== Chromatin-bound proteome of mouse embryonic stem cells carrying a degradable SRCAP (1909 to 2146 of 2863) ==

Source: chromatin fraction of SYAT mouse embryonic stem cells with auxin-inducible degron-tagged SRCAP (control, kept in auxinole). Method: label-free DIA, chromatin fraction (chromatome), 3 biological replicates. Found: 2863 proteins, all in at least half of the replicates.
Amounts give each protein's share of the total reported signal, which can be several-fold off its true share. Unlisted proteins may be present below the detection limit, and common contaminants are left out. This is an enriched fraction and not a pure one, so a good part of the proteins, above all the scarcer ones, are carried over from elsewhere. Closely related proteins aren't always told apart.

1909. Zyx (Zyxin); 8.5 ppm, seen in 2 of 3, usual location: cytoplasm and cytoskeleton
1910. Ints10 (Integrator complex subunit 10); 8.5 ppm, usual location: nucleus
1911. Tpi1 (Triosephosphate isomerase); 8.5 ppm, usual location: cytoplasm
1912. Tbl2 (Transducin beta-like protein 2); 8.4 ppm
1913. Tut4 (Terminal uridylyltransferase 4); 8.4 ppm, usual location: nucleus and cytoplasm
1914. Cep295 (Centrosomal protein of 295 kDa); 8.4 ppm, usual location: cytoplasm and cytoskeleton
1915. Gm14391 (Predicted gene 14391); 8.4 ppm
1916. Plch1 (1-phosphatidylinositol 4,5-bisphosphate phosphodiesterase eta-1); 8.4 ppm, seen in 2 of 3, usual location: cytoplasm and membrane
1917. Traip (E3 ubiquitin-protein ligase TRAIP); 8.4 ppm, usual location: nucleus and nucleoplasm
1918. Gnai2 (Guanine nucleotide-binding protein G(i) subunit alpha-2); 8.4 ppm, usual location: cytoplasm and cytoskeleton
1919. Mettl3 (N(6)-adenosine-methyltransferase catalytic subunit METTL3); 8.4 ppm, usual location: nucleus and cytoplasm
1920. Zrsr2 (U2 small nuclear ribonucleoprotein auxiliary factor 35 kDa subunit-related protein 2); 8.4 ppm, usual location: nucleus
1921. Cacybp (Calcyclin-binding protein); 8.4 ppm, seen in 2 of 3, usual location: nucleus and cytoplasm
1922. Pitrm1 (Presequence protease, mitochondrial); 8.3 ppm, usual location: mitochondrion
1923. Ciz1 (CDKN1A-interacting zinc finger protein 1); 8.3 ppm
1924. Nabp1 (SOSS complex subunit B2); 8.3 ppm, usual location: nucleus
1925. Lrrc47 (Leucine-rich repeat-containing protein 47); 8.3 ppm
1926. Cc2d1a (Coiled-coil and C2 domain-containing protein 1A); 8.3 ppm, usual location: cytoplasm and nucleus
1927. Pkp2 (Plakophilin-2); 8.3 ppm, usual location: nucleus and cell junction
1928. Kat6a (Histone acetyltransferase KAT6A); 8.3 ppm, usual location: nucleus and nucleolus
1929. Ccp110 (Centriolar coiled-coil protein of 110 kDa); 8.2 ppm, usual location: cytoplasm and cytoskeleton
1930. Lrpprc (Leucine-rich PPR motif-containing protein, mitochondrial); 8.2 ppm, usual location: mitochondrion and nucleus
1931. Trim27 (Zinc finger protein RFP); 8.2 ppm, usual location: nucleus and cytoplasm
1932. Mark3 (MAP/microtubule affinity-regulating kinase 3); 8.2 ppm, usual location: cell membrane and cell projection
1933. Cndp2 (Cytosolic non-specific dipeptidase); 8.2 ppm, seen in 2 of 3, usual location: cytoplasm
1934. Pias2 (E3 SUMO-protein ligase PIAS2); 8.2 ppm, usual location: nucleus and pml body
1935. L3mbtl3 (Lethal(3)malignant brain tumor-like protein 3); 8.2 ppm, usual location: nucleus
1936. Yju2b (Probable splicing factor YJU2B); 8.2 ppm, usual location: nucleus
1937. Prim2 (DNA primase large subunit); 8.2 ppm
1938. Wrap53 (Telomerase Cajal body protein 1); 8.2 ppm, usual location: nucleus and cajal body
1939. H2bc12 (Histone H2B type 1-K); 8.2 ppm, usual location: nucleus and chromosome
1940. Csnk1a1 (Casein kinase I isoform alpha); 8.2 ppm, usual location: cytoplasm and cytoskeleton
1941. Kat14 (Cysteine-rich protein 2-binding protein); 8.1 ppm, usual location: nucleus and cytoplasm
1942. Tent2 (Poly(A) RNA polymerase GLD2); 8.1 ppm, usual location: cytoplasm and nucleus
1943. Leng1 (Leukocyte receptor cluster member 1 homolog); 8.1 ppm
1944. Hmgn5 (High mobility group nucleosome-binding domain-containing protein 5); 8.1 ppm, usual location: nucleus
1945. Q80WR5 (UPF0688 protein C1orf174 homolog); 8.1 ppm, usual location: nucleus
1946. Rplp1 (Large ribosomal subunit protein P1); 8.1 ppm
1947. Fbxo28 (F-box only protein 28); 8.1 ppm, usual location: chromosome and centromere
1948. Pold1 (DNA polymerase delta catalytic subunit); 8.1 ppm, usual location: nucleus
1949. Ssbp1 (Single-stranded DNA-binding protein, mitochondrial); 8.1 ppm, usual location: mitochondrion
1950. Strap (Serine-threonine kinase receptor-associated protein); 8.1 ppm, usual location: cytoplasm and nucleus
1951. Polr2k (DNA-directed RNA polymerases I, II, and III subunit RPABC4); 8 ppm, seen in 2 of 3, usual location: nucleus and nucleolus
1952. Jup (Junction plakoglobin); 8 ppm, usual location: cell junction and adherens junction
1953. Bcl7b (B-cell CLL/lymphoma 7 protein family member B); 8 ppm
1954. Scly (Selenocysteine lyase); 8 ppm, usual location: cytoplasm and cytosol
1955. Pou5f1 (POU domain, class 5, transcription factor 1); 8 ppm, usual location: cytoplasm and nucleus
1956. 3110001I22Rik (RIKEN cDNA 3110001I22 gene); 8 ppm
1957. Zbtb11 (Zinc finger and BTB domain-containing protein 11); 8 ppm, usual location: nucleus and nucleolus
1958. Cfl1 (Cofilin-1); 8 ppm, usual location: nucleus and cytoplasm
1959. Add3 (Gamma-adducin); 8 ppm, usual location: cytoplasm and cytoskeleton
1960. Hspa14 (Heat shock 70 kDa protein 14); 8 ppm, seen in 2 of 3, usual location: cytoplasm and cytosol
1961. Anapc1 (Anaphase-promoting complex subunit 1); 8 ppm
1962. Cic (Protein capicua homolog); 7.9 ppm, usual location: nucleus
1963. Rsbn1l (Round spermatid basic protein 1-like); 7.9 ppm
1964. Dhx29 (ATP-dependent RNA helicase DHX29); 7.9 ppm, usual location: cytoplasm
1965. Pcgf6 (Polycomb group RING finger protein 6); 7.9 ppm, usual location: nucleus
1966. Vat1 (Synaptic vesicle membrane protein VAT-1 homolog); 7.9 ppm, usual location: cytoplasm and mitochondrion
1967. Kdm4a (Lysine-specific demethylase 4A); 7.9 ppm, usual location: nucleus
1968. Znhit6 (Box C/D snoRNA protein 1); 7.9 ppm, seen in 2 of 3
1969. Fancd2 (Fanconi anemia group D2 protein homolog); 7.9 ppm, usual location: nucleus
1970. Rpusd4 (Pseudouridylate synthase RPUSD4, mitochondrial); 7.9 ppm, usual location: mitochondrion and nucleus
1971. Def6 (Differentially expressed in FDCP 6); 7.8 ppm, seen in 2 of 3, usual location: cytoplasm and cell membrane
1972. Cirbp (Cold-inducible RNA-binding protein); 7.8 ppm, usual location: nucleus and nucleoplasm
1973. Rnmt (mRNA cap guanine-N(7) methyltransferase); 7.8 ppm, usual location: nucleus
1974. Cux1 (Homeobox protein cut-like 1); 7.8 ppm, usual location: nucleus
1975. Wipf2 (WAS/WASL-interacting protein family member 2); 7.8 ppm, usual location: cytoplasm and cytoskeleton
1976. Ints9 (Integrator complex subunit 9); 7.8 ppm, usual location: nucleus and cytoplasm
1977. Nsmce4a (Non-structural maintenance of chromosomes element 4); 7.8 ppm
1978. Itpr1 (Inositol 1,4,5-trisphosphate-gated calcium channel ITPR1); 7.8 ppm, usual location: endoplasmic reticulum and cytoplasmic vesicle
1979. Brms1l (Breast cancer metastasis-suppressor 1-like protein); 7.8 ppm, usual location: nucleus
1980. Eif3e (Eukaryotic translation initiation factor 3 subunit E); 7.8 ppm, usual location: cytoplasm and nucleus
1981. Xirp2 (Xin actin-binding repeat-containing protein 2); 7.8 ppm, usual location: cell junction
1982. Ddost (Dolichyl-diphosphooligosaccharide--protein glycosyltransferase 48 kDa subunit); 7.7 ppm, seen in 2 of 3, usual location: endoplasmic reticulum
1983. Zfp988 (Zinc finger protein 988); 7.7 ppm
1984. Huwe1 (E3 ubiquitin-protein ligase HUWE1); 7.7 ppm, usual location: cytoplasm and nucleus
1985. Timm13 (Mitochondrial import inner membrane translocase subunit Tim13); 7.7 ppm, usual location: mitochondrion
1986. Aplf (Aprataxin and PNK-like factor); 7.7 ppm, usual location: nucleus and chromosome
1987. N4bp2 (NEDD4-binding protein 2); 7.7 ppm
1988. Lima1 (LIM domain and actin-binding protein 1); 7.7 ppm, usual location: cytoplasm and cell junction
1989. Eif5 (Eukaryotic translation initiation factor 5); 7.7 ppm, usual location: cytoplasm
1990. Ppp2ca (Serine/threonine-protein phosphatase 2A catalytic subunit alpha isoform); 7.7 ppm, seen in 2 of 3, usual location: cytoplasm and nucleus
1991. Mia3 (Transport and Golgi organization protein 1 homolog); 7.7 ppm, usual location: endoplasmic reticulum
1992. Recql4 (ATP-dependent DNA helicase Q4); 7.7 ppm, usual location: cytoplasm and nucleus
1993. Calm1/Calm2/Calm3 (Calmodulin-1); 7.7 ppm, usual location: cytoplasm and cytoskeleton
1994. Ccdc88c (Protein Daple); 7.7 ppm, usual location: cytoplasm and cell junction
1995. Znf655 (Zinc finger protein 655); 7.6 ppm, usual location: nucleus
1996. Abce1 (ATP-binding cassette sub-family E member 1); 7.6 ppm, usual location: cytoplasm and mitochondrion
1997. Pole (DNA polymerase epsilon catalytic subunit A); 7.6 ppm, usual location: nucleus
1998. Lin28b (Protein lin-28 homolog B); 7.6 ppm, usual location: nucleus and nucleolus
1999. Immt (MICOS complex subunit Mic60); 7.6 ppm, usual location: mitochondrion
2000. Chrac1 (Chromatin accessibility complex protein 1); 7.6 ppm, usual location: nucleus
2001. Mtcl1 (Microtubule cross-linking factor 1); 7.6 ppm, usual location: lateral cell membrane and apical cell membrane
2002. Atp5po (ATP synthase peripheral stalk subunit OSCP, mitochondrial); 7.6 ppm, usual location: mitochondrion
2003. Suv39h1 (Histone-lysine N-methyltransferase SUV39H1); 7.6 ppm, usual location: nucleus and nucleoplasm
2004. Prr3 (Proline-rich protein 3); 7.5 ppm
2005. Acbd3 (Golgi resident protein GCP60); 7.5 ppm, usual location: Golgi and mitochondrion
2006. Prim1 (DNA primase small subunit); 7.5 ppm
2007. Xpo4 (Exportin-4); 7.5 ppm, usual location: cytoplasm and nucleus
2008. Dnajc17 (DnaJ homolog subfamily C member 17); 7.5 ppm, usual location: cytoplasm and nucleus
2009. Rnaseh2b (Ribonuclease H2 subunit B); 7.5 ppm, usual location: nucleus
2010. Vps35 (Vacuolar protein sorting-associated protein 35); 7.5 ppm, usual location: cytoplasm and membrane
2011. Ints14 (Integrator complex subunit 14); 7.4 ppm, usual location: nucleus
2012. Use1 (Vesicle transport protein USE1); 7.4 ppm, usual location: endoplasmic reticulum
2013. Clpx (ATP-dependent clpX-like chaperone, mitochondrial); 7.4 ppm, usual location: mitochondrion
2014. Copb2 (Coatomer subunit beta'); 7.4 ppm, seen in 2 of 3, usual location: cytoplasm and cytosol
2015. 9930021J03Rik (RIKEN cDNA 9930021J03 gene); 7.4 ppm
2016. Prdm1 (PR domain zinc finger protein 1); 7.4 ppm, usual location: nucleus and cytoplasm
2017. Kif14 (Kinesin-like protein KIF14); 7.3 ppm, usual location: nucleus and cytoplasm
2018. Seh1l (Nucleoporin SEH1); 7.3 ppm, usual location: chromosome and centromere
2019. Cep162 (Centrosomal protein of 162 kDa); 7.3 ppm, usual location: cytoplasm and cytoskeleton
2020. Yars1 (Tyrosine--tRNA ligase, cytoplasmic); 7.3 ppm, usual location: cytoplasm and nucleus
2021. Ago2 (Protein argonaute-2); 7.3 ppm, usual location: cytoplasm and p-body
2022. Pdhx (Pyruvate dehydrogenase protein X component, mitochondrial); 7.2 ppm, seen in 2 of 3, usual location: mitochondrion
2023. Ung (Uracil-DNA glycosylase); 7.2 ppm, usual location: mitochondrion and nucleus
2024. Atp6v1b2 (V-type proton ATPase subunit B, brain isoform); 7.2 ppm, seen in 2 of 3, usual location: apical cell membrane and melanosome
2025. Sec16a (Protein transport protein Sec16A); 7.2 ppm, usual location: endoplasmic reticulum and Golgi
2026. Lsm6 (U6 snRNA-associated Sm-like protein LSm6); 7.2 ppm, usual location: cytoplasm and nucleus
2027. G2e3 (G2/M phase-specific E3 ubiquitin-protein ligase); 7.2 ppm, usual location: nucleus and nucleolus
2028. Zcchc3 (Zinc finger CCHC domain-containing protein 3); 7.2 ppm, usual location: cytoplasm
2029. Nup43 (Nucleoporin Nup43); 7.2 ppm, usual location: chromosome and centromere
2030. Khdc4 (KH homology domain-containing protein 4); 7.2 ppm, usual location: nucleus and cytoplasm
2031. Rad51ap1 (RAD51-associated protein 1); 7.2 ppm, usual location: chromosome and nucleus
2032. Polr1c (DNA-directed RNA polymerases I and III subunit RPAC1); 7.2 ppm, seen in 2 of 3, usual location: nucleus and cytoplasm
2033. Eif3f (Eukaryotic translation initiation factor 3 subunit F); 7.2 ppm, usual location: cytoplasm
2034. Phf6 (PHD finger protein 6); 7.2 ppm, usual location: nucleus and nucleolus
2035. Cdv3 (Protein CDV3); 7.1 ppm, usual location: cytoplasm
2036. Polr3d (DNA-directed RNA polymerase III subunit RPC4); 7.1 ppm, usual location: nucleus
2037. Dnaja3 (DnaJ homolog subfamily A member 3, mitochondrial); 7.1 ppm, usual location: mitochondrion and cytoplasm
2038. Smg7 (Nonsense-mediated mRNA decay factor SMG7); 7.1 ppm, usual location: cytoplasm and nucleus
2039. Hadha (Trifunctional enzyme subunit alpha, mitochondrial); 7.1 ppm, usual location: mitochondrion
2040. Gpbp1 (Vasculin); 7.1 ppm, usual location: nucleus
2041. Vac14 (Protein VAC14 homolog); 7.1 ppm, usual location: endosome membrane and microsome membrane
2042. Tgif1 (Homeobox protein TGIF1); 7.1 ppm, usual location: nucleus
2043. 1700037H04Rik (RIKEN cDNA 1700037H04 gene); 7.1 ppm, seen in 2 of 3
2044. Dna2 (DNA replication ATP-dependent helicase/nuclease DNA2); 7.1 ppm, seen in 2 of 3, usual location: nucleus and mitochondrion
2045. Itgb3bp (Centromere protein R); 7.1 ppm, usual location: nucleus and chromosome
2046. Smad4 (Mothers against decapentaplegic homolog 4); 7.1 ppm, usual location: cytoplasm and nucleus
2047. Metap2 (Methionine aminopeptidase 2); 7.1 ppm, usual location: cytoplasm
2048. Mbip (MAP3K12-binding inhibitory protein 1); 7 ppm, usual location: nucleus and cytoplasm
2049. Prkrip1 (PRKR-interacting protein 1); 7 ppm, usual location: nucleus and nucleolus
2050. Casc3 (Protein CASC3); 7 ppm, usual location: cytoplasm and perinuclear region
2051. Gpalpp1 (GPALPP motifs-containing protein 1); 7 ppm
2052. Kansl2 (KAT8 regulatory NSL complex subunit 2); 7 ppm, usual location: nucleus and mitochondrion
2053. Polr3g (DNA-directed RNA polymerase III subunit RPC7); 7 ppm, usual location: nucleus and cytoplasm
2054. Upf2 (Regulator of nonsense transcripts 2); 7 ppm, usual location: cytoplasm and perinuclear region
2055. Fam98b (Protein FAM98B); 7 ppm, usual location: nucleus and cytoplasm
2056. Zscan26 (Zinc finger and SCAN domain-containing protein 26); 7 ppm, usual location: nucleus
2057. Cep63 (Centrosomal protein of 63 kDa); 7 ppm, usual location: cytoplasm and cytoskeleton
2058. Psat1 (Phosphoserine aminotransferase); 7 ppm
2059. Dnajc15 (DnaJ homolog subfamily C member 15); 7 ppm, usual location: mitochondrion
2060. Myl6 (Myosin light polypeptide 6); 7 ppm
2061. Zmynd11 (Zinc finger MYND domain-containing protein 11); 6.9 ppm, usual location: nucleus and chromosome
2062. Chd2 (Chromodomain-helicase-DNA-binding protein 2); 6.9 ppm, usual location: nucleus
2063. Oxct1 (Succinyl-CoA:3-ketoacid coenzyme A transferase 1, mitochondrial); 6.9 ppm, usual location: mitochondrion
2064. Prrc2b (Protein PRRC2B); 6.9 ppm
2065. Taf1d (TATA box-binding protein-associated factor RNA polymerase I subunit D); 6.9 ppm, usual location: nucleus
2066. Mprip (Myosin phosphatase Rho-interacting protein); 6.8 ppm, usual location: cytoplasm and cytoskeleton
2067. Cenpi (Centromere protein I); 6.8 ppm, usual location: nucleus and chromosome
2068. Polb (DNA polymerase beta); 6.8 ppm, seen in 2 of 3, usual location: nucleus and cytoplasm
2069. Pycr2 (Pyrroline-5-carboxylate reductase 2); 6.8 ppm, usual location: cytoplasm and mitochondrion
2070. Gins3 (DNA replication complex GINS protein PSF3); 6.8 ppm, usual location: nucleus and chromosome
2071. Arhgap21 (Rho GTPase-activating protein 21); 6.8 ppm, usual location: Golgi and cell junction
2072. Med13l (Mediator of RNA polymerase II transcription subunit 13-like); 6.8 ppm, usual location: nucleus
2073. Hsd17b12 (Very-long-chain 3-oxoacyl-CoA reductase); 6.8 ppm, usual location: endoplasmic reticulum
2074. Nprl2 (GATOR1 complex protein NPRL2); 6.8 ppm, usual location: lysosome
2075. Ptk7 (Inactive tyrosine-protein kinase 7); 6.8 ppm, seen in 2 of 3, usual location: membrane and cell junction
2076. Phgdh (D-3-phosphoglycerate dehydrogenase); 6.8 ppm
2077. Hdgfl3 (Hepatoma-derived growth factor-related protein 3); 6.8 ppm, usual location: nucleus
2078. Gtf2b (Transcription initiation factor IIB); 6.8 ppm, usual location: nucleus and chromosome
2079. Gtf3c6 (General transcription factor 3C polypeptide 6); 6.8 ppm, usual location: nucleus
2080. Ezhip (EZH inhibitory protein); 6.7 ppm, usual location: nucleus and cytoplasm
2081. Vars1 (Valine--tRNA ligase); 6.7 ppm
2082. Dnajc7 (DnaJ homolog subfamily C member 7); 6.7 ppm, usual location: cytoplasm and nucleus
2083. Purb (Transcriptional regulator protein Pur-beta); 6.7 ppm, usual location: nucleus
2084. Klf3 (Krueppel-like factor 3); 6.7 ppm, usual location: nucleus
2085. Dhx40 (Probable ATP-dependent RNA helicase DHX40); 6.7 ppm
2086. Med20 (Mediator of RNA polymerase II transcription subunit 20); 6.7 ppm, seen in 2 of 3, usual location: nucleus
2087. Rasip1 (Ras-interacting protein 1); 6.7 ppm, usual location: cytoplasm and perinuclear region
2088. Cpap (Centrosomal P4.1-associated protein); 6.7 ppm, usual location: cytoplasm and cytoskeleton
2089. Stt3b (Dolichyl-diphosphooligosaccharide--protein glycosyltransferase subunit STT3B); 6.7 ppm, usual location: endoplasmic reticulum
2090. Hmgn2 (Non-histone chromosomal protein HMG-17); 6.7 ppm, usual location: nucleus and cytoplasm
2091. Senp6 (Sentrin-specific protease 6); 6.7 ppm, usual location: nucleus
2092. Setd1b (Histone-lysine N-methyltransferase SETD1B); 6.6 ppm, usual location: nucleus and chromosome
2093. Col18a1 (Collagen alpha-1(XVIII) chain); 6.6 ppm, usual location: secreted and extracellular space
2094. Rpap3 (RNA polymerase II-associated protein 3); 6.6 ppm
2095. Stag1 (Cohesin subunit SA-1); 6.6 ppm, usual location: nucleus and chromosome
2096. Ufl1 (E3 UFM1-protein ligase 1); 6.6 ppm, usual location: endoplasmic reticulum and cytoplasm
2097. Pfn1 (Profilin-1); 6.6 ppm, usual location: cytoplasm and cytoskeleton
2098. Cep290 (Centrosomal protein of 290 kDa); 6.6 ppm, usual location: cytoplasm and cytoskeleton
2099. Larp4b (La-related protein 4B); 6.6 ppm, usual location: cytoplasm and cytosol
2100. Tcea1 (Transcription elongation factor A protein 1); 6.6 ppm, usual location: nucleus
2101. Lancl2 (LanC-like protein 2); 6.6 ppm, usual location: nucleus and cytoplasm
2102. Smarcal1 (SWI/SNF-related matrix-associated actin-dependent regulator of chromatin subfamily A-like protein 1); 6.6 ppm, usual location: nucleus
2103. Cmtr1 (Cap-specific mRNA (nucleoside-2'-O-)-methyltransferase 1); 6.5 ppm, usual location: nucleus
2104. Klf2 (Krueppel-like factor 2); 6.5 ppm, usual location: nucleus
2105. Tubgcp3 (Gamma-tubulin complex component 3); 6.5 ppm, usual location: cytoplasm and cytoskeleton
2106. Lonp1 (Lon protease homolog, mitochondrial); 6.5 ppm, usual location: mitochondrion
2107. Gm21293 (Predicted gene, 21293); 6.5 ppm
2108. Med10 (Mediator of RNA polymerase II transcription subunit 10); 6.5 ppm, usual location: nucleus
2109. Prr14 (Proline-rich protein 14); 6.4 ppm, usual location: chromosome and nucleus
2110. Myo1b (Unconventional myosin-Ib); 6.4 ppm
2111. Ncoa3 (Nuclear receptor coactivator 3); 6.4 ppm, usual location: cytoplasm and nucleus
2112. Apoo (MICOS complex subunit Mic26); 6.4 ppm, usual location: mitochondrion and endoplasmic reticulum
2113. Ldha (L-lactate dehydrogenase A chain); 6.3 ppm, usual location: cytoplasm
2114. Ilk (Scaffold protein ILK); 6.3 ppm, usual location: cell junction and focal adhesion
2115. Ncapg2 (Condensin-2 complex subunit G2); 6.3 ppm, usual location: nucleus
2116. Skic2 (Superkiller complex protein 2); 6.3 ppm, usual location: nucleus and cytoplasm
2117. Itch (E3 ubiquitin-protein ligase Itchy); 6.3 ppm, usual location: cell membrane and cytoplasm
2118. Aimp1 (Aminoacyl tRNA synthase complex-interacting multifunctional protein 1); 6.3 ppm, usual location: nucleus and cytoplasm
2119. Pus1 (Pseudouridylate synthase 1 homolog); 6.3 ppm, seen in 2 of 3, usual location: nucleus and cytoplasm
2120. Exoc8 (Exocyst complex component 8); 6.3 ppm, usual location: cytoplasm and perinuclear region
2121. P4hb (Protein disulfide-isomerase); 6.3 ppm, usual location: endoplasmic reticulum and melanosome
2122. Leng8 (Leukocyte receptor cluster member 8 homolog); 6.3 ppm
2123. Myl12a (Myosin, light chain 12A, regulatory, non-sarcomeric); 6.3 ppm
2124. Emc7 (Endoplasmic reticulum membrane protein complex subunit 7); 6.3 ppm, usual location: endoplasmic reticulum
2125. Mrpl15 (Large ribosomal subunit protein uL15m); 6.3 ppm, usual location: mitochondrion
2126. Dmrt1 (Doublesex- and mab-3-related transcription factor 1); 6.2 ppm, usual location: nucleus
2127. Rpp25 (Ribonuclease P protein subunit p25); 6.2 ppm, usual location: nucleus and nucleolus
2128. Lman2 (Vesicular integral-membrane protein VIP36); 6.2 ppm, usual location: Golgi
2129. Tanc1 (Protein TANC1); 6.2 ppm, usual location: postsynaptic density
2130. Atf7ip2 (Activating transcription factor 7-interacting protein 2); 6.2 ppm, usual location: nucleus
2131. Slc1a5 (Amino acid transporter); 6.2 ppm
2132. Bub1b (Mitotic checkpoint serine/threonine-protein kinase BUB1 beta); 6.2 ppm, usual location: cytoplasm and nucleus
2133. Elf2 (ETS-related transcription factor Elf-2); 6.2 ppm, usual location: nucleus
2134. Ercc6l (DNA excision repair protein ERCC-6-like); 6.2 ppm, usual location: chromosome and centromere
2135. Med24 (Mediator of RNA polymerase II transcription subunit 24); 6.2 ppm, usual location: nucleus
2136. Garre1 (Granule-associated Rac and RHOG effector 1); 6.2 ppm
2137. Riox2 (Ribosomal oxygenase 2); 6.2 ppm, usual location: nucleus and nucleolus
2138. Eps15l1 (Epidermal growth factor receptor substrate 15-like 1); 6.2 ppm, usual location: cell membrane and nucleus
2139. Iars1 (Isoleucine--tRNA ligase, cytoplasmic); 6.2 ppm, usual location: cytoplasm and cytosol
2140. Mrpl47 (Large ribosomal subunit protein uL29m); 6.2 ppm, usual location: mitochondrion
2141. Tbl1xr1 (F-box-like/WD repeat-containing protein TBL1XR1); 6.1 ppm, usual location: nucleus
2142. Patl1 (Protein PAT1 homolog 1); 6.1 ppm, usual location: cytoplasm and p-body
2143. Hmox2 (Heme oxygenase 2); 6.1 ppm, usual location: microsome membrane and endoplasmic reticulum
2144. Gspt1 (Eukaryotic peptide chain release factor GTP-binding subunit ERF3A); 6.1 ppm, seen in 2 of 3
2145. Zfp334 (Zinc finger protein 334); 6.1 ppm
2146. Q3TQI7 (Splicing factor C9orf78 homolog); 6.1 ppm, usual location: nucleus and chromosome